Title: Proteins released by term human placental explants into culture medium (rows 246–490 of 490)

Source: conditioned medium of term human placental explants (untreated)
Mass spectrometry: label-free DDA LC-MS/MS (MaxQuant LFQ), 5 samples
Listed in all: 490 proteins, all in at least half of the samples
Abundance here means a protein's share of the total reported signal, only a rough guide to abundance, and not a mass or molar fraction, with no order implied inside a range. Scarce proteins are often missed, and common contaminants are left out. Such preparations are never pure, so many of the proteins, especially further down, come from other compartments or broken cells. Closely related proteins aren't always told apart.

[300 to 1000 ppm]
ARPC2, Actin-related protein 2/3 complex subunit 2 [O15144]: known location: cytoplasm and cytoskeleton
CAT, Catalase [P04040]: known location: peroxisome
FLNB, Filamin-B [O75369]: known location: cytoplasm and cell cortex
GOT1, Aspartate aminotransferase, cytoplasmic [P17174]: known location: cytoplasm
HBB/HBD, Hemoglobin subunit beta [P68871]
SNX2, Sorting nexin-2 [O60749]: known location: early endosome membrane and cell projection

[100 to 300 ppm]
AEBP1, Adipocyte enhancer-binding protein 1 [Q8IUX7]: known location: secreted and cytoplasm
AFM, Afamin [P43652]: known location: secreted
AHNAK, Neuroblast differentiation-associated protein AHNAK [Q09666]: known location: nucleus
ANP32B, Acidic leucine-rich nuclear phosphoprotein 32 family member B [Q92688]: known location: nucleus and cytoplasm
AOC1, Diamine oxidase [copper-containing] [P19801]: known location: secreted and extracellular space
APCS, Serum amyloid P-component [P02743]: known location: secreted
APEH, Acylamino-acid-releasing enzyme [P13798]: known location: cytoplasm
APEX1, DNA repair nuclease/redox regulator APEX1 [P27695]: known location: nucleus and nucleolus
APOE, Apolipoprotein E [P02649]: known location: secreted and extracellular space
ARF1/ARF3/ARF5, ADP-ribosylation factor 1 [P84077]: known location: Golgi and synapse
ARPC1B, Actin-related protein 2/3 complex subunit 1B [O15143]: known location: cytoplasm and cytoskeleton
AZGP1, Zinc-alpha-2-glycoprotein [P25311]: known location: secreted
BLMH, Bleomycin hydrolase [Q13867]: known location: cytoplasm and cytoplasmic granule
BPNT1, 3'(2'),5'-bisphosphate nucleotidase 1 [O95861]
C5, Complement C5 [P01031]: known location: secreted and target cell membrane
CAND1, Cullin-associated NEDD8-dissociated protein 1 [Q86VP6]: known location: cytoplasm and nucleus
CANX, Calnexin [P27824]: known location: endoplasmic reticulum and mitochondrion
CAPZA1, F-actin-capping protein subunit alpha-1 [P52907]: known location: cytoplasm and cytoskeleton
CAPZA2, F-actin-capping protein subunit alpha-2 [P47755]
CAST, Calpastatin [P20810]
CD14, Monocyte differentiation antigen CD14 [P08571]: known location: cell membrane and secreted
CD44, CD44 antigen [P16070]: known location: cell membrane and cell projection
CD93, Complement component C1q receptor [Q9NPY3]: known location: cell membrane
CDH1, Cadherin-1 [P12830]: known location: cell junction and adherens junction
CLTB, Clathrin light chain B [P09497]: known location: cytoplasmic vesicle membrane and membrane
CLU, Clusterin [P10909]: known location: secreted and cytoplasm
CNPY2, Protein canopy homolog 2 [Q9Y2B0]: known location: endoplasmic reticulum
COL15A1, Collagen alpha-1(XV) chain [P39059]: known location: secreted and extracellular space
COL3A1, Collagen alpha-1(III) chain [P02461]: known location: secreted and extracellular space
COL6A3, Collagen alpha-3(VI) chain [P12111]: known location: secreted and extracellular space
CORO1C, Coronin-1C [Q9ULV4]: known location: cell membrane and cell projection
CRK, Adapter molecule crk [P46108]: known location: cytoplasm and cell membrane
CSRP1, Cysteine and glycine-rich protein 1 [P21291]: known location: nucleus
CTSB, Cathepsin B [P07858]: known location: lysosome and melanosome
CTSL, Procathepsin L [P07711]: known location: lysosome and apical cell membrane
DCN, Decorin [P07585]: known location: secreted and extracellular space
DDB1, DNA damage-binding protein 1 [Q16531]: known location: cytoplasm and nucleus
DPP3, Dipeptidyl peptidase 3 [Q9NY33]: known location: cytoplasm and cytosol
DPP4, Dipeptidyl peptidase 4 [P27487]: known location: secreted and cell membrane
DPYSL2, Dihydropyrimidinase-related protein 2 [Q16555]: known location: cytoplasm and cytosol
DSG2, Desmoglein-2 [Q14126]: known location: cell membrane and cell junction
EEF1B2, Elongation factor 1-beta [P24534]
EEF1G, Elongation factor 1-gamma [P26641]
EIF5A/EIF5AL1, Eukaryotic translation initiation factor 5A-1 [P63241]: known location: cytoplasm and nucleus
ENOPH1, Enolase-phosphatase E1 [Q9UHY7]: known location: cytoplasm and nucleus
F2, Prothrombin [P00734]: known location: secreted and extracellular space
FDPS, Farnesyl pyrophosphate synthase [P14324]: known location: cytoplasm
FDX1, Adrenodoxin, mitochondrial [P10109]: known location: mitochondrion
FHL1, Four and a half LIM domains protein 1 [Q13642]: known location: cytoplasm and nucleus
FKBP1A, Peptidyl-prolyl cis-trans isomerase FKBP1A [P62942]: known location: cytoplasm and cytosol
GGCT, Gamma-glutamylcyclotransferase [O75223]
GNB2/GNB4, Guanine nucleotide-binding protein G(I)/G(S)/G(T) subunit beta-2 [P62879]: known location: cytoplasm and perinuclear region
GSS, Glutathione synthetase [P48637]
GSTO1, Glutathione S-transferase omega-1 [P78417]: known location: cytoplasm and cytosol
H2AZ2/H2AZ1, Histone H2A.V [Q71UI9]: known location: nucleus and chromosome
HEBP2, Heme-binding protein 2 [Q9Y5Z4]: known location: cytoplasm and mitochondrion
HGF, Hepatocyte growth factor [P14210]
HK1, Hexokinase-1 [P19367]: known location: mitochondrion and cytoplasm
HMGB1/HMGB1P1, High mobility group protein B1 [P09429]: known location: nucleus and chromosome
HMGB2, High mobility group protein B2 [P26583]: known location: nucleus and chromosome
HMGN2, Non-histone chromosomal protein HMG-17 [P05204]: known location: nucleus and cytoplasm
HNRNPD, Heterogeneous nuclear ribonucleoprotein D0 [Q14103]: known location: nucleus and cytoplasm
HP, Haptoglobin [P00738]: known location: secreted
IGFBP5, Insulin-like growth factor-binding protein 5 [P24593]: known location: secreted and cytoplasm
IGHV3-7/IGHV3-48/IGHV3-11/…, Immunoglobulin heavy variable 3-7 [P01780]: known location: secreted and cell membrane
IL1RL1, Interleukin-1 receptor-like 1 [Q01638]: known location: cell membrane and secreted
KRT7, Keratin, type II cytoskeletal 7 [P08729]: known location: cytoplasm
LMNA, Prelamin-A/C [P02545]: known location: nucleus and nucleoplasm
LMNB1, Lamin-B1 [P20700]: known location: nucleus
LNPEP, Leucyl-cystinyl aminopeptidase [Q9UIQ6]: known location: cell membrane and secreted
MOGS, Mannosyl-oligosaccharide glucosidase [Q13724]: known location: endoplasmic reticulum
MRC1, Macrophage mannose receptor 1 [P22897]: known location: endosome membrane and cell membrane
MYH7, Myosin-7 [P12883]: known location: cytoplasm and myofibril
NAGK, N-acetyl-D-glucosamine kinase [Q9UJ70]
NASP, Nuclear autoantigenic sperm protein [P49321]: known location: cytoplasm and nucleus
NUCB2, Nucleobindin-2 [P80303]: known location: Golgi and membrane
PA2G4, Proliferation-associated protein 2G4 [Q9UQ80]: known location: cytoplasm and nucleus
PAPPA, Pappalysin-1 [Q13219]: known location: secreted
PEPD, Xaa-Pro dipeptidase [P12955]
PITPNA, Phosphatidylinositol transfer protein alpha isoform [Q00169]: known location: cytoplasm and nucleus
PITPNB, Phosphatidylinositol transfer protein beta isoform [P48739]: known location: Golgi and endoplasmic reticulum
PPA1, Inorganic pyrophosphatase [Q15181]: known location: cytoplasm
PRDX3, Thioredoxin-dependent peroxide reductase, mitochondrial [P30048]: known location: mitochondrion and cytoplasm
PSG1, Pregnancy-specific beta-1-glycoprotein 1 [P11464]: known location: secreted
PSMA3, Proteasome subunit alpha type-3 [P25788]: known location: cytoplasm and nucleus
PSMA4, Proteasome subunit alpha type-4 [P25789]: known location: cytoplasm and nucleus
PSMA5, Proteasome subunit alpha type-5 [P28066]: known location: cytoplasm and nucleus
PSMB6, Proteasome subunit beta type-6 [P28072]: known location: cytoplasm and nucleus
PSMB7, Proteasome subunit beta type-7 [Q99436]: known location: cytoplasm and nucleus
PSME1, Proteasome activator complex subunit 1 [Q06323]
PTK7, Inactive tyrosine-protein kinase 7 [Q13308]: known location: membrane and cell junction
PTPA, Serine/threonine-protein phosphatase 2A activator [Q15257]: known location: cytoplasm and nucleus
PYGL, Glycogen phosphorylase, liver form [P06737]: known location: cytoplasm and cytosol
RAB1A, Ras-related protein Rab-1A [P62820]: known location: Golgi and endoplasmic reticulum
RACK1, Small ribosomal subunit protein RACK1 [P63244]: known location: cell membrane and cytoplasm
RBBP4, Histone-binding protein RBBP4 [Q09028]: known location: nucleus and chromosome
RBP4, Retinol-binding protein 4 [P02753]: known location: secreted
RCN2, Reticulocalbin-2 [Q14257]: known location: endoplasmic reticulum
REEP5, Receptor expression-enhancing protein 5 [Q00765]: known location: endoplasmic reticulum and sarcoplasmic reticulum membrane
RNASE1, Ribonuclease pancreatic [P07998]: known location: secreted
RNPEP, Aminopeptidase B [Q9H4A4]: known location: secreted
RPL10A, Large ribosomal subunit protein uL1 [P62906]: known location: cytoplasm
RPLP0, Large ribosomal subunit protein uL10 [P05388]: known location: nucleus and cytoplasm
RPLP2, Large ribosomal subunit protein P2 [P05387]
S100A11, Protein S100-A11 [P31949]: known location: cytoplasm and nucleus
SELENBP1, Methanethiol oxidase [Q13228]: known location: nucleus and cytoplasm
SERPINA7, Thyroxine-binding globulin [P05543]: known location: secreted
SERPIND1, Heparin cofactor 2 [P05546]
SH3BGRL3, SH3 domain-binding glutamic acid-rich-like protein 3 [Q9H299]: known location: cytoplasm and cytosol
SLC3A2, Amino acid transporter heavy chain SLC3A2 [P08195]: known location: apical cell membrane and cell membrane
SMS, Spermine synthase [P52788]
SOD3, Extracellular superoxide dismutase [Cu-Zn] [P08294]: known location: secreted and extracellular space
SPP1, Osteopontin [P10451]: known location: secreted
STIP1, Stress-induced-phosphoprotein 1 [P31948]: known location: cytoplasm and nucleus
SUB1, Activated RNA polymerase II transcriptional coactivator p15 [P53999]: known location: nucleus
SUMF2, Inactive C-alpha-formylglycine-generating enzyme 2 [Q8NBJ7]: known location: endoplasmic reticulum
TFPI2, Tissue factor pathway inhibitor 2 [P48307]: known location: secreted
TLN1, Talin-1 [Q9Y490]: known location: cell projection and ruffle membrane
TPM1, Tropomyosin alpha-1 chain [P09493]: known location: cytoplasm and cytoskeleton
TUBB/TUBB2B/TUBB2A, Tubulin beta chain [P07437]: known location: cytoplasm and cytoskeleton
TXNDC12, Thioredoxin domain-containing protein 12 [O95881]: known location: endoplasmic reticulum
UBA1, Ubiquitin-like modifier-activating enzyme 1 [P22314]: known location: cytoplasm and mitochondrion
UBA52/RPS27A/UBB/…, Ubiquitin-ribosomal protein eL40 fusion protein [P62987]: known location: cytoplasm and nucleus
UBE2V1, Ubiquitin-conjugating enzyme E2 variant 1 [Q13404]: known location: nucleus
UGP2, UTP--glucose-1-phosphate uridylyltransferase [Q16851]: known location: cytoplasm
VPS4A/VPS4B, Vacuolar protein sorting-associated protein 4A [Q9UN37]: known location: late endosome membrane and midbody
YWHAH, 14-3-3 protein eta [Q04917]
YWHAQ, 14-3-3 protein theta [P27348]: known location: cytoplasm

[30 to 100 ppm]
ACO2, Aconitate hydratase, mitochondrial [Q99798]: known location: mitochondrion
ADAM12, Disintegrin and metalloproteinase domain-containing protein 12 [O43184]: known location: cell membrane and secreted
ADH5, Alcohol dehydrogenase class-3 [P11766]: known location: cytoplasm
APOB, Apolipoprotein B-100 [P04114]: known location: cytoplasm and secreted
ARPC5, Actin-related protein 2/3 complex subunit 5 [O15511]: known location: cytoplasm and cytoskeleton
ASS1, Argininosuccinate synthase [P00966]: known location: cytoplasm and cytosol
C2, Complement C2 [P06681]: known location: secreted and cell surface
C9, Complement component C9 [P02748]: known location: secreted and target cell membrane
CALD1, Caldesmon [Q05682]: known location: cytoplasm and cytoskeleton
CAPN1, Calpain-1 catalytic subunit [P07384]: known location: cytoplasm and cell membrane
CAPN6, Calpain-6 [Q9Y6Q1]: known location: cytoplasm and perinuclear region
CBX3, Chromobox protein homolog 3 [Q13185]: known location: nucleus
CD55, Complement decay-accelerating factor [P08174]: known location: cell membrane and secreted
CFHR1, Complement factor H-related protein 1 [Q03591]: known location: secreted
COL18A1, Collagen alpha-1(XVIII) chain [P39060]: known location: secreted and extracellular space
COL1A1, Collagen alpha-1(I) chain [P02452]: known location: secreted and extracellular space
COL6A1, Collagen alpha-1(VI) chain [P12109]: known location: secreted and extracellular space
CORO1A, Coronin-1A [P31146]: known location: cytoplasm and cytoskeleton
CRYAB, Alpha-crystallin B chain [P02511]: known location: cytoplasm and nucleus
CTSD, Cathepsin D [P07339]: known location: lysosome and melanosome
CYRIB, CYFIP-related Rac1 interactor B [Q9NUQ9]: known location: membrane and mitochondrion
CZIB, CXXC motif containing zinc binding protein [Q9NWV4]
DAB2, Disabled homolog 2 [P98082]: known location: cytoplasm and cytoplasmic vesicle
DDT/DDTL, D-dopachrome decarboxylase [P30046]: known location: cytoplasm
DDX39B/DDX39A, Spliceosome RNA helicase DDX39B [Q13838]: known location: nucleus and cytoplasm
DSP, Desmoplakin [P15924]: known location: cell junction and desmosome
DSTN, Destrin [P60981]
ECH1, Delta(3,5)-Delta(2,4)-dienoyl-CoA isomerase, mitochondrial [Q13011]: known location: mitochondrion and peroxisome
EGFLAM, Pikachurin [Q63HQ2]: known location: secreted and extracellular space
ERAP2, Endoplasmic reticulum aminopeptidase 2 [Q6P179]: known location: endoplasmic reticulum
F12, Coagulation factor XII [P00748]: known location: secreted
FH, Fumarate hydratase, mitochondrial [P07954]: known location: mitochondrion and cytoplasm
GOT2, Aspartate aminotransferase, mitochondrial [P00505]: known location: mitochondrion and cell membrane
GSR, Glutathione reductase, mitochondrial [P00390]: known location: mitochondrion and cytoplasm
H6PD, GDH/6PGL endoplasmic bifunctional protein [O95479]: known location: endoplasmic reticulum
HEXB, Beta-hexosaminidase subunit beta [P07686]: known location: lysosome and cytoplasmic vesicle
HMGN1, Non-histone chromosomal protein HMG-14 [P05114]: known location: nucleus and cytoplasm
HRG, Histidine-rich glycoprotein [P04196]: known location: secreted
HSPA4, Heat shock 70 kDa protein 4 [P34932]: known location: cytoplasm
HSPG2, Basement membrane-specific heparan sulfate proteoglycan core protein [P98160]: known location: secreted and extracellular space
JUP, Junction plakoglobin [P14923]: known location: cell junction and adherens junction
KYNU, Kynureninase [Q16719]: known location: cytoplasm and cytosol
LAMA5, Laminin subunit alpha-5 [O15230]: known location: secreted and extracellular space
LAMC1, Laminin subunit gamma-1 [P11047]: known location: secreted and extracellular space
LASP1, LIM and SH3 domain protein 1 [Q14847]: known location: cytoplasm and cell cortex
LRPAP1, Alpha-2-macroglobulin receptor-associated protein [P30533]: known location: rough endoplasmic reticulum lumen and endoplasmic reticulum
MIF, Macrophage migration inhibitory factor [P14174]: known location: secreted and cytoplasm
MYL6, Myosin light polypeptide 6 [P60660]
NAMPT, Nicotinamide phosphoribosyltransferase [P43490]: known location: nucleus and cytoplasm
NANS, N-acetylneuraminate-9-phosphate synthase [Q9NR45]
NCL, Nucleolin [P19338]: known location: nucleus and nucleolus
NHERF1, Na(+)/H(+) exchange regulatory cofactor NHE-RF1 [O14745]: known location: cytoplasm and apical cell membrane
NUCB1, Nucleobindin-1 [Q02818]: known location: Golgi and cytoplasm
NUDT5, ADP-sugar pyrophosphatase [Q9UKK9]: known location: nucleus
PCDH1, Protocadherin-1 [Q08174]: known location: cell junction and cell membrane
PDIA5, Protein disulfide-isomerase A5 [Q14554]: known location: endoplasmic reticulum
PLS3, Plastin-3 [P13797]: known location: cytoplasm
PPP1CB/PPP1CC/PPP1CA, Serine/threonine-protein phosphatase PP1-beta catalytic subunit [P62140]: known location: cytoplasm and nucleus
PPP2R1A, Serine/threonine-protein phosphatase 2A 65 kDa regulatory subunit A alpha isoform [P30153]: known location: cytoplasm and nucleus
PRCP, Lysosomal Pro-X carboxypeptidase [P42785]: known location: lysosome
PSG11, Pregnancy-specific beta-1-glycoprotein 11 [Q9UQ72]: known location: secreted
PSMA2, Proteasome subunit alpha type-2 [P25787]: known location: cytoplasm and nucleus
PSMB8, Proteasome subunit beta type-8 [P28062]: known location: cytoplasm and nucleus
PTGDS, Prostaglandin-H2 D-isomerase [P41222]: known location: rough endoplasmic reticulum and nucleus
RAB11B/RAB11A, Ras-related protein Rab-11B [Q15907]: known location: recycling endosome membrane and cytoplasmic vesicle
RAD23B, UV excision repair protein RAD23 homolog B [P54727]: known location: nucleus and cytoplasm
RBM8A, RNA-binding protein 8A [Q9Y5S9]: known location: nucleus and cytoplasm
RDX, Radixin [P35241]: known location: cell membrane and cytoplasm
RNH1, Ribonuclease inhibitor [P13489]: known location: cytoplasm and nucleus
RO60, RNA-binding protein RO60 [P10155]: known location: cytoplasm
RPIA, Ribose-5-phosphate isomerase [P49247]
RPS28, Small ribosomal subunit protein eS28 [P62857]: known location: cytoplasm and cytosol
RRBP1, Ribosome-binding protein 1 [Q9P2E9]: known location: endoplasmic reticulum
SDF4, 45 kDa calcium-binding protein [Q9BRK5]: known location: Golgi and cytoplasm
SKP1, S-phase kinase-associated protein 1 [P63208]
SPARCL1, SPARC-like protein 1 [Q14515]: known location: secreted and extracellular space
SPTAN1, Spectrin alpha chain, non-erythrocytic 1 [Q13813]: known location: cytoplasm and cytoskeleton
SPTBN1, Spectrin beta chain, non-erythrocytic 1 [Q01082]: known location: cytoplasm and cytoskeleton
STC1, Stanniocalcin-1 [P52823]: known location: secreted
TBCA, Tubulin-specific chaperone A [O75347]: known location: cytoplasm and cytoskeleton
THOP1, Thimet oligopeptidase [P52888]: known location: cytoplasm
UBE2L3/UBE2L5, Ubiquitin-conjugating enzyme E2 L3 [P68036]: known location: nucleus and cytoplasm
USP5, Ubiquitin carboxyl-terminal hydrolase 5 [P45974]: known location: cytoplasm and stress granule
VASN, Vasorin [Q6EMK4]: known location: membrane and secreted
VCAN, Versican core protein [P13611]: known location: secreted and extracellular space
VPS26A, Vacuolar protein sorting-associated protein 26A [O75436]: known location: cytoplasm and endosome membrane
VWF, von Willebrand factor [P04275]: known location: secreted and extracellular space
XRCC6, X-ray repair cross-complementing protein 6 [P12956]: known location: nucleus and chromosome

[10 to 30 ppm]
ADK, Adenosine kinase [P55263]: known location: nucleus and cytoplasm
ARPC1A, Actin-related protein 2/3 complex subunit 1A [Q92747]: known location: cytoplasm and cytoskeleton
ARRB1, Beta-arrestin-1 [P49407]: known location: cytoplasm and nucleus
ATIC, Bifunctional purine biosynthesis protein ATIC [P31939]: known location: cytoplasm and cytosol
DDAH1, N(G),N(G)-dimethylarginine dimethylaminohydrolase 1 [O94760]
EIF2S1, Eukaryotic translation initiation factor 2 subunit 1 [P05198]: known location: cytoplasm and stress granule
H1-2/H1-4/H1-3, Histone H1.2 [P16403]: known location: nucleus and chromosome
HAAO, 3-hydroxyanthranilate 3,4-dioxygenase [P46952]: known location: cytoplasm and cytosol
LAMP1, Lysosome-associated membrane glycoprotein 1 [P11279]: known location: lysosome and endosome membrane
LYZ, Lysozyme C [P61626]: known location: secreted
OGN, Mimecan [P20774]: known location: secreted and extracellular space
PAFAH1B2, Platelet-activating factor acetylhydrolase IB subunit alpha2 [P68402]: known location: cytoplasm
PCBP1, Poly(rC)-binding protein 1 [Q15365]: known location: nucleus and cytoplasm
PLEC, Plectin [Q15149]: known location: cytoplasm and cytoskeleton
PPP2CA/PPP2CB, Serine/threonine-protein phosphatase 2A catalytic subunit alpha isoform [P67775]: known location: cytoplasm and nucleus
PREP, Prolyl endopeptidase [P48147]: known location: cytoplasm
PTMS, Parathymosin [P20962]
RPL23A, Large ribosomal subunit protein uL23 [P62750]: known location: cytoplasm and nucleus
SLC44A2, Choline transporter-like protein 2 [Q8IWA5]: known location: cell membrane and mitochondrion
VSIR, V-type immunoglobulin domain-containing suppressor of T-cell activation [Q9H7M9]: known location: cell membrane

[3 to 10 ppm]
HNRNPL, Heterogeneous nuclear ribonucleoprotein L [P14866]: known location: nucleus and nucleoplasm
TGOLN2, Trans-Golgi network integral membrane protein 2 [O43493]: known location: cell membrane and Golgi
VPS35, Vacuolar protein sorting-associated protein 35 [Q96QK1]: known location: cytoplasm and membrane